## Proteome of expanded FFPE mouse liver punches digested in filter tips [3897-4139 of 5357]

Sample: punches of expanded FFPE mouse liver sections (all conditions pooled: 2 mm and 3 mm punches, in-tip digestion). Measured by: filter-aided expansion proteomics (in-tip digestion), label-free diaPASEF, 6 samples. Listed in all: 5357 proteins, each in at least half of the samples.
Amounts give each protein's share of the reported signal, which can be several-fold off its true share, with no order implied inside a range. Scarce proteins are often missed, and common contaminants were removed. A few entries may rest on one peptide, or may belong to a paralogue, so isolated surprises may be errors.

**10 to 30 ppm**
{"gene_name": "Acap2", "name": "Arf-GAP with coiled-coil, ANK repeat and PH domain-containing protein 2"}
{"gene_name": "Acsl3", "name": "Fatty acid CoA ligase Acsl3"}
{"gene_name": "Ahctf1", "name": "Protein ELYS"}
{"gene_name": "Akap13", "name": "A-kinase anchor protein 13"}
{"gene_name": "Akap8", "name": "A-kinase anchor protein 8"}
{"gene_name": "Alas2", "name": "5-aminolevulinate synthase, erythroid-specific, mitochondrial"}
{"gene_name": "Ankrd46", "name": "Ankyrin repeat domain-containing protein 46"}
{"gene_name": "Arhgap35", "name": "Rho GTPase-activating protein 35"}
{"gene_name": "Arhgap45", "name": "Rho GTPase-activating protein 45"}
{"gene_name": "Arhgef7", "name": "Rho guanine nucleotide exchange factor 7"}
{"gene_name": "Armc8", "name": "Armadillo repeat-containing protein 8"}
{"gene_name": "Ascc2", "name": "Activating signal cointegrator 1 complex subunit 2"}
{"gene_name": "Ash2l", "name": "Set1/Ash2 histone methyltransferase complex subunit ASH2"}
{"gene_name": "Atg9a", "name": "Autophagy-related protein 9A"}
{"gene_name": "Atp6v1f", "name": "V-type proton ATPase subunit F"}
{"gene_name": "Atp9a", "name": "Probable phospholipid-transporting ATPase IIA"}
{"gene_name": "Atpaf2", "name": "ATP synthase mitochondrial F1 complex assembly factor 2"}
{"gene_name": "B4galt1", "name": "Beta-1,4-galactosyltransferase 1"}
{"gene_name": "Bfar", "name": "Bifunctional apoptosis regulator"}
{"gene_name": "C1qc", "name": "Complement C1q subcomponent subunit C"}
{"gene_name": "Cacul1", "name": "CDK2-associated and cullin domain-containing protein 1"}
{"gene_name": "Camk2d", "name": "Calcium/calmodulin-dependent protein kinase type II subunit delta"}
{"gene_name": "Camsap3", "name": "Calmodulin-regulated spectrin-associated protein 3"}
{"gene_name": "Cbx3", "name": "Chromobox protein homolog 3"}
{"gene_name": "Cc2d1b", "name": "Coiled-coil and C2 domain-containing protein 1B"}
{"gene_name": "Ccdc127", "name": "Coiled-coil domain-containing protein 127"}
{"gene_name": "Cd2bp2", "name": "CD2 antigen cytoplasmic tail-binding protein 2"}
{"gene_name": "Cd5l", "name": "CD5 antigen-like"}
{"gene_name": "Cdc40", "name": "Pre-mRNA-processing factor 17"}
{"gene_name": "Chid1", "name": "Chitinase domain-containing protein 1"}
{"gene_name": "Clasp2", "name": "CLIP-associating protein 2"}
{"gene_name": "Clcn3", "name": "H(+)/Cl(-) exchange transporter 3"}
{"gene_name": "Cog8", "name": "Conserved oligomeric Golgi complex subunit 8"}
{"gene_name": "Commd1", "name": "COMM domain-containing protein 1"}
{"gene_name": "Cox7a1", "name": "Cytochrome c oxidase subunit 7A1, mitochondrial"}
{"gene_name": "Cr1l", "name": "Complement component receptor 1-like protein"}
{"gene_name": "Csrp2", "name": "Cysteine and glycine-rich protein 2"}
{"gene_name": "Csrp3", "name": "Cysteine and glycine-rich protein 3"}
{"gene_name": "Ctdsp1", "name": "Carboxy-terminal domain RNA polymerase II polypeptide A small phosphatase 1"}
{"gene_name": "Ctps1", "name": "CTP synthase 1"}
{"gene_name": "Cyb5r1", "name": "NADH-cytochrome b5 reductase 1"}
{"gene_name": "D17h6s53e", "name": "Uncharacterized protein C6orf47 homolog"}
{"gene_name": "Dag1", "name": "Dystroglycan 1"}
{"gene_name": "Dalrd3", "name": "DALR anticodon-binding domain-containing protein 3"}
{"gene_name": "Ddx28", "name": "Probable ATP-dependent RNA helicase DDX28"}
{"gene_name": "Ddx39a", "name": "ATP-dependent RNA helicase DDX39A"}
{"gene_name": "Dhx34", "name": "Probable ATP-dependent RNA helicase DHX34"}
{"gene_name": "Diaph2", "name": "Protein diaphanous homolog 2"}
{"gene_name": "Dis3l", "name": "DIS3-like exonuclease 1"}
{"gene_name": "Dnajb2", "name": "DnaJ homolog subfamily B member 2"}
{"gene_name": "Dnajc16", "name": "DnaJ homolog subfamily C member 16"}
{"gene_name": "Dnase2", "name": "Deoxyribonuclease-2-alpha"}
{"gene_name": "Dnm3", "name": "Dynamin-3"}
{"gene_name": "Dnmt1", "name": "DNA (cytosine-5)-methyltransferase 1"}
{"gene_name": "Dohh", "name": "Deoxyhypusine hydroxylase"}
{"gene_name": "Dop1b", "name": "Protein DOP1B"}
{"gene_name": "Dtnb", "name": "Dystrobrevin beta"}
{"gene_name": "Dus3l", "name": "tRNA-dihydrouridine(47) synthase [NAD(P)(+)]-like"}
{"gene_name": "Eif3k", "name": "Eukaryotic translation initiation factor 3 subunit K"}
{"gene_name": "Endod1", "name": "Endonuclease domain-containing 1 protein"}
{"gene_name": "Epg5", "name": "Ectopic P granules protein 5 homolog"}
{"gene_name": "Exosc9", "name": "Exosome complex component RRP45"}
{"gene_name": "Ext1", "name": "Exostosin-1"}
{"gene_name": "F11r", "name": "Junctional adhesion molecule A"}
{"gene_name": "Fam20c", "name": "Extracellular serine/threonine protein kinase FAM20C"}
{"gene_name": "Fam50a", "name": "Protein FAM50A"}
{"gene_name": "Fbxo9", "name": "F-box only protein 9"}
{"gene_name": "Fetub", "name": "Fetuin-B"}
{"gene_name": "Fig4", "name": "Polyphosphoinositide phosphatase"}
{"gene_name": "Fnbp1l", "name": "Formin-binding protein 1-like"}
{"gene_name": "Fndc3b", "name": "Fibronectin type III domain-containing protein 3B"}
{"gene_name": "Fpgs", "name": "Folylpolyglutamate synthase, mitochondrial"}
{"gene_name": "Fto", "name": "Alpha-ketoglutarate-dependent dioxygenase FTO"}
{"gene_name": "Gabarapl2", "name": "Gamma-aminobutyric acid receptor-associated protein-like 2"}
{"gene_name": "Gan", "name": "Gigaxonin"}
{"gene_name": "Gatad2b", "name": "Transcriptional repressor p66-beta"}
{"gene_name": "Gba2", "name": "Non-lysosomal glucosylceramidase"}
{"gene_name": "Gdap2", "name": "Ganglioside-induced differentiation-associated protein 2"}
{"gene_name": "Gga1", "name": "ADP-ribosylation factor-binding protein GGA1"}
{"gene_name": "Gjb2", "name": "Gap junction beta-2 protein"}
{"gene_name": "Glyr1", "name": "Cytokine-like nuclear factor N-PAC"}
{"gene_name": "Gprasp1", "name": "G-protein coupled receptor-associated sorting protein 1"}
{"gene_name": "Gprin3", "name": "G protein-regulated inducer of neurite outgrowth 3"}
{"gene_name": "Gsk3b", "name": "Glycogen synthase kinase-3 beta"}
{"gene_name": "Gtf2b", "name": "Transcription initiation factor IIB"}
{"gene_name": "Gtf2f2", "name": "General transcription factor IIF subunit 2"}
{"gene_name": "Gyg1", "name": "Glycogenin-1"}
{"gene_name": "Hdac2", "name": "Histone deacetylase 2"}
{"gene_name": "Herpud1", "name": "Homocysteine-responsive endoplasmic reticulum-resident ubiquitin-like domain member 1 protein"}
{"gene_name": "Herpud2", "name": "Homocysteine-responsive endoplasmic reticulum-resident ubiquitin-like domain member 2 protein"}
{"gene_name": "Hfe", "name": "Hereditary hemochromatosis protein homolog"}
{"gene_name": "Hgfac", "name": "Hepatocyte growth factor activator serine protease"}
{"gene_name": "Hltf", "name": "Helicase-like transcription factor"}
{"gene_name": "Hspb1", "name": "Heat shock protein beta-1"}
{"gene_name": "Hyal2", "name": "Hyaluronidase-2"}
{"gene_name": "Inppl1", "name": "Phosphatidylinositol 3,4,5-trisphosphate 5-phosphatase 2"}
{"gene_name": "Irf5", "name": "Interferon regulatory factor 5"}
{"gene_name": "Isy1", "name": "Pre-mRNA-splicing factor ISY1 homolog"}
{"gene_name": "Itfg1", "name": "T-cell immunomodulatory protein"}
{"gene_name": "Iws1", "name": "Protein IWS1 homolog"}
{"gene_name": "Kpna4", "name": "Importin subunit alpha-3"}
{"gene_name": "Large1", "name": "Xylosyl- and glucuronyltransferase LARGE1"}
{"gene_name": "Larp4b", "name": "La-related protein 4B"}
{"gene_name": "Lrrc8c", "name": "Volume-regulated anion channel subunit LRRC8C"}
{"gene_name": "Lrrfip1", "name": "Leucine-rich repeat flightless-interacting protein 1"}
{"gene_name": "Lsm6", "name": "U6 snRNA-associated Sm-like protein LSm6"}
{"gene_name": "Lyz2", "name": "Lysozyme C-2"}
{"gene_name": "Maged1", "name": "Melanoma-associated antigen D1"}
{"gene_name": "Manbal", "name": "Protein MANBAL"}
{"gene_name": "Mios", "name": "GATOR2 complex protein MIOS"}
{"gene_name": "Mlx", "name": "Max-like protein X"}
{"gene_name": "Mob4", "name": "MOB-like protein phocein"}
{"gene_name": "Mprip", "name": "Myosin phosphatase Rho-interacting protein"}
{"gene_name": "Mre11", "name": "Double-strand break repair protein MRE11"}
{"gene_name": "Mrpl35", "name": "Large ribosomal subunit protein bL35m"}
{"gene_name": "Mrto4", "name": "mRNA turnover protein 4 homolog"}
{"gene_name": "Mtfr1l", "name": "Mitochondrial fission regulator 1-like"}
{"gene_name": "Mtpap", "name": "Poly(A) RNA polymerase, mitochondrial"}
{"gene_name": "Mtus1", "name": "Microtubule-associated tumor suppressor 1 homolog"}
{"gene_name": "Naaa", "name": "N-acylethanolamine-hydrolyzing acid amidase"}
{"gene_name": "Ncald", "name": "Neurocalcin-delta"}
{"gene_name": "Ncf1", "name": "Neutrophil cytosol factor 1"}
{"gene_name": "Ndel1", "name": "Nuclear distribution protein nudE-like 1"}
{"gene_name": "Nelfb", "name": "Negative elongation factor B"}
{"gene_name": "Nes", "name": "Nestin"}
{"gene_name": "Nfkb1", "name": "Nuclear factor NF-kappa-B p105 subunit"}
{"gene_name": "Nhsl3", "name": "NHS-like protein 3"}
{"gene_name": "Nid2", "name": "Nidogen-2"}
{"gene_name": "Nmt2", "name": "Glycylpeptide N-tetradecanoyltransferase 2"}
{"gene_name": "Nos3", "name": "Nitric oxide synthase 3"}
{"gene_name": "Nosip", "name": "Nitric oxide synthase-interacting protein"}
{"gene_name": "Nrbp1", "name": "Nuclear receptor-binding protein"}
{"gene_name": "Nsun4", "name": "5-cytosine rRNA methyltransferase NSUN4"}
{"gene_name": "Nt5e", "name": "5'-nucleotidase"}
{"gene_name": "Nudt14", "name": "Uridine diphosphate glucose pyrophosphatase NUDT14"}
{"gene_name": "Nup35", "name": "Nucleoporin NUP35"}
{"gene_name": "Nup62", "name": "Nuclear pore glycoprotein p62"}
{"gene_name": "Optn", "name": "Optineurin"}
{"gene_name": "Osbpl2", "name": "Oxysterol-binding protein-related protein 2"}
{"gene_name": "Otud7b", "name": "OTU domain-containing protein 7B"}
{"gene_name": "Ovca2", "name": "Esterase OVCA2"}
{"gene_name": "Palmd", "name": "Palmdelphin"}
{"gene_name": "Pard3", "name": "Partitioning defective 3 homolog"}
{"gene_name": "Paxbp1", "name": "PAX3- and PAX7-binding protein 1"}
{"gene_name": "Pdss2", "name": "All trans-polyprenyl-diphosphate synthase PDSS2"}
{"gene_name": "Pex10", "name": "Peroxisome biogenesis factor 10"}
{"gene_name": "Pex2", "name": "Peroxisome biogenesis factor 2"}
{"gene_name": "Phf8", "name": "Histone lysine demethylase PHF8"}
{"gene_name": "Pigt", "name": "GPI-anchor transamidase component PIGT"}
{"gene_name": "Pkn2", "name": "Serine/threonine-protein kinase N2"}
{"gene_name": "Plod3", "name": "Multifunctional procollagen lysine hydroxylase and glycosyltransferase LH3"}
{"gene_name": "Plvap", "name": "Plasmalemma vesicle-associated protein"}
{"gene_name": "Polr1c", "name": "DNA-directed RNA polymerases I and III subunit RPAC1"}
{"gene_name": "Pomt1", "name": "Protein O-mannosyl-transferase 1"}
{"gene_name": "Ppil2", "name": "RING-type E3 ubiquitin-protein ligase PPIL2"}
{"gene_name": "Ppp1r12c", "name": "Protein phosphatase 1 regulatory subunit 12C"}
{"gene_name": "Prkci", "name": "Protein kinase C iota type"}
{"gene_name": "Psd3", "name": "PH and SEC7 domain-containing protein 3"}
{"gene_name": "Ptpn12", "name": "Tyrosine-protein phosphatase non-receptor type 12"}
{"gene_name": "Ptprk", "name": "Receptor-type tyrosine-protein phosphatase kappa"}
{"gene_name": "Ralbp1", "name": "RalA-binding protein 1"}
{"gene_name": "Rbfa", "name": "Putative ribosome-binding factor A, mitochondrial"}
{"gene_name": "Rbm17", "name": "Splicing factor 45"}
{"gene_name": "Rbm4", "name": "RNA-binding protein 4"}
{"gene_name": "Reep5", "name": "Receptor expression-enhancing protein 5"}
{"gene_name": "Renbp", "name": "N-acylglucosamine 2-epimerase"}
{"gene_name": "Repin1", "name": "DNA-binding protein REPIN1"}
{"gene_name": "Rhob", "name": "Rho-related GTP-binding protein RhoB"}
{"gene_name": "Rhod", "name": "Rho-related GTP-binding protein RhoD"}
{"gene_name": "Rint1", "name": "RAD50-interacting protein 1"}
{"gene_name": "Riox2", "name": "Ribosomal oxygenase 2"}
{"gene_name": "Rmnd5a", "name": "E3 ubiquitin-protein ligase RMND5A"}
{"gene_name": "Rnf20", "name": "E3 ubiquitin-protein ligase BRE1A"}
{"gene_name": "Rnf5", "name": "E3 ubiquitin-protein ligase RNF5"}
{"gene_name": "Rock2", "name": "Rho-associated protein kinase 2"}
{"gene_name": "Rpf2", "name": "Ribosome production factor 2 homolog"}
{"gene_name": "S100a11", "name": "Protein S100-A11"}
{"gene_name": "Scyl1", "name": "N-terminal kinase-like protein"}
{"gene_name": "Sec11c", "name": "Signal peptidase complex catalytic subunit SEC11C"}
{"gene_name": "Selenos", "name": "Selenoprotein S"}
{"gene_name": "Serpina1c", "name": "Alpha-1-antitrypsin 1-3"}
{"gene_name": "Setd6", "name": "N-lysine methyltransferase SETD6"}
{"gene_name": "Slc43a1", "name": "Large neutral amino acids transporter small subunit 3"}
{"gene_name": "Smarcc1", "name": "SWI/SNF complex subunit SMARCC1"}
{"gene_name": "Smg1", "name": "Serine/threonine-protein kinase SMG1"}
{"gene_name": "Smpd4", "name": "Sphingomyelin phosphodiesterase 4"}
{"gene_name": "Smyd5", "name": "Protein-lysine N-trimethyltransferase SMYD5"}
{"gene_name": "Snapin", "name": "SNARE-associated protein Snapin"}
{"gene_name": "Snx18", "name": "Sorting nexin-18"}
{"gene_name": "Sqle", "name": "Squalene monooxygenase"}
{"gene_name": "Srbd1", "name": "S1 RNA-binding domain-containing protein 1"}
{"gene_name": "Ssr2", "name": "Translocon-associated protein subunit beta"}
{"gene_name": "Ssu72", "name": "RNA polymerase II subunit A C-terminal domain phosphatase SSU72"}
{"gene_name": "Stat5a", "name": "Signal transducer and activator of transcription 5A"}
{"gene_name": "Stk25", "name": "Serine/threonine-protein kinase 25"}
{"gene_name": "Stk38l", "name": "Serine/threonine-protein kinase 38-like"}
{"gene_name": "Stra6l", "name": "Stimulated by retinoic acid gene 6 protein-like"}
{"gene_name": "Synj1", "name": "Synaptojanin-1"}
{"gene_name": "Sypl1", "name": "Synaptophysin-like protein 1"}
{"gene_name": "Tbc1d13", "name": "TBC1 domain family member 13"}
{"gene_name": "Tbc1d5", "name": "TBC1 domain family member 5"}
{"gene_name": "Tcof1", "name": "Treacle protein"}
{"gene_name": "Tfb1m", "name": "Dimethyladenosine transferase 1, mitochondrial"}
{"gene_name": "Thoc5", "name": "THO complex subunit 5 homolog"}
{"gene_name": "Tigar", "name": "Fructose-2,6-bisphosphatase TIGAR"}
{"gene_name": "Tk2", "name": "Thymidine kinase 2, mitochondrial"}
{"gene_name": "Tmem208", "name": "Transmembrane protein 208"}
{"gene_name": "Tmf1", "name": "TATA element modulatory factor"}
{"gene_name": "Tmx4", "name": "Thioredoxin-related transmembrane protein 4"}
{"gene_name": "Tnc", "name": "Tenascin"}
{"gene_name": "Tnpo2", "name": "Transportin-2"}
{"gene_name": "Trim65", "name": "E3 ubiquitin-protein ligase TRIM65"}
{"gene_name": "Trip6", "name": "Thyroid receptor-interacting protein 6"}
{"gene_name": "Tsc2", "name": "Tuberin"}
{"gene_name": "Tspan9", "name": "Tetraspanin-9"}
{"gene_name": "Ttc33", "name": "Tetratricopeptide repeat protein 33"}
{"gene_name": "Tubgcp3", "name": "Gamma-tubulin complex component 3"}
{"gene_name": "Txndc9", "name": "Thioredoxin domain-containing protein 9"}
{"gene_name": "Ubap2l", "name": "Ubiquitin-associated protein 2-like"}
{"gene_name": "Ube2g1", "name": "Ubiquitin-conjugating enzyme E2 G1"}
{"gene_name": "Ube2j2", "name": "Ubiquitin-conjugating enzyme E2 J2"}
{"gene_name": "Uckl1", "name": "Uridine-cytidine kinase-like 1"}
{"gene_name": "Ugt1a2", "name": "UDP-glucuronosyltransferase 1-2"}
{"gene_name": "Uvrag", "name": "UV radiation resistance-associated protein"}
{"gene_name": "Vasp", "name": "Vasodilator-stimulated phosphoprotein"}
{"gene_name": "Vkorc1", "name": "Vitamin K epoxide reductase complex subunit 1"}
{"gene_name": "Vnn3", "name": "Vascular non-inflammatory molecule 3"}
{"gene_name": "Vps13a", "name": "Intermembrane lipid transfer protein VPS13A"}
{"gene_name": "Vps28", "name": "Vacuolar protein sorting-associated protein 28 homolog"}
{"gene_name": "Vps41", "name": "Vacuolar protein sorting-associated protein 41 homolog"}
{"gene_name": "Vta1", "name": "Vacuolar protein sorting-associated protein VTA1 homolog"}
{"gene_name": "Wdr37", "name": "WD repeat-containing protein 37"}
{"gene_name": "Wdr48", "name": "WD repeat-containing protein 48"}
{"gene_name": "Wnk1", "name": "Serine/threonine-protein kinase WNK1"}
{"gene_name": "Yap1", "name": "Transcriptional coactivator YAP1"}
{"gene_name": "Ypel5", "name": "Protein yippee-like 5"}
{"gene_name": "Ythdc1", "name": "YTH domain-containing protein 1"}
{"gene_name": "Ythdf1", "name": "YTH domain-containing family protein 1"}
{"gene_name": "Zbp1", "name": "Z-DNA-binding protein 1"}
{"gene_name": "Zcchc8", "name": "Zinc finger CCHC domain-containing protein 8"}
{"gene_name": "Zfr", "name": "Zinc finger RNA-binding protein"}
{"gene_name": "Zfyve26", "name": "Zinc finger FYVE domain-containing protein 26"}
{"gene_name": "Zyx", "name": "Zyxin"}